# CARNMT1, carnosine N-methyltransferase 1, Sus scrofa [ENSSSCP00000005662.4]

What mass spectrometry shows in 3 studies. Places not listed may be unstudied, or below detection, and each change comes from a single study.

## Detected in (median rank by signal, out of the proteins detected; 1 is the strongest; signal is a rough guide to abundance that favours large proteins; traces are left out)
longissimus dorsi muscle — rank 2300 of 5100 (1 study)
pancreatic ductal organoids — rank 3900 of 8300 (1 study)
right ventricle — rank 3100 of 5000 (1 study)
left atrium — rank 3600 of 5200 (1 study)

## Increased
6 months vs 0 months old, large-body Lijiang pigs, in longissimus dorsi muscle of large-body Lijiang pigs: 2.2-fold (n=3)